== Sus scrofa non-specific serine/threonine protein kinase (TRIO) ==

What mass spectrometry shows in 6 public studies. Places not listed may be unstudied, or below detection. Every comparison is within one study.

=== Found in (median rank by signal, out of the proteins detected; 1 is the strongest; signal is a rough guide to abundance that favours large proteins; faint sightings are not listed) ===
ileal contents; no. 130 of 270 (1 study)
cerebral cortex; no. 1400 of 4600 (1 study)
caudate nucleus; no. 1600 of 5100 (1 study)
anterior pituitary cells; no. 2200 of 6400 (1 study)
endometrium; no. 3400 of 5100 (1 study)
pancreatic ductal organoids; no. 5700 of 8300 (1 study)

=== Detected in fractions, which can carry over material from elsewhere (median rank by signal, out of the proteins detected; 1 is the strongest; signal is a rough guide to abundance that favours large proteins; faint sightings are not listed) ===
seminal plasma, extracellular vesicles; no. 470 of 1700 (1 study)